== Cell division protein FtsZ (ftsz2), Methanococcus maripaludis [Q6LX52] ==

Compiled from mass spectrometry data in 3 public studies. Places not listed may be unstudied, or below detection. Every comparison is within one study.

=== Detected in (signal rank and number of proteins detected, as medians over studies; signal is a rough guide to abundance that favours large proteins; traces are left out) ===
cultured cells — #61 of 730 (3 studies, 40 to 130)
cultured cells (Methanococcus maripaludis with Desulfovibrio vulgaris) — #320 of 3000 (1 study)

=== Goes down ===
syntrophic coculture of Methanococcus maripaludis and Desulfovibrio vulgaris | HR2 coculture sample 1000 vs ancestral coculture | 1.7x (n=5)